Title: PF3D7_0524900 tRNA 4-demethylwyosine synthase (AdoMet-dependent), Plasmodium falciparum [Q8I3L6]

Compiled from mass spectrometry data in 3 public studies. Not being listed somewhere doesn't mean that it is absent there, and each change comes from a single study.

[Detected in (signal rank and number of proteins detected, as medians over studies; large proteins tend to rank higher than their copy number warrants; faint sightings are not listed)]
gametocytes	#1800 of 4700 (1 study)
cultured cells	#1800 of 3500 (1 study)
asexual blood stage (Plasmodium falciparum with Homo sapiens)	#3200 of 5900 (1 study)